Small ribosomal subunit protein uS9 (RPS16) in Felis catus

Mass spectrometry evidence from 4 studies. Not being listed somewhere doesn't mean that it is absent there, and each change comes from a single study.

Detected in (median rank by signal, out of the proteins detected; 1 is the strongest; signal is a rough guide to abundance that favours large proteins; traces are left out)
• oocytes [no. 520 of 3200 (1 study)]
• blood serum [no. 490 of 1600 (1 study)]
• renal medulla [no. 820 of 2400 (1 study)]
• renal cortex [no. 1200 of 2600 (1 study)]
• connective tissue [no. 1200 of 1800 (1 study)]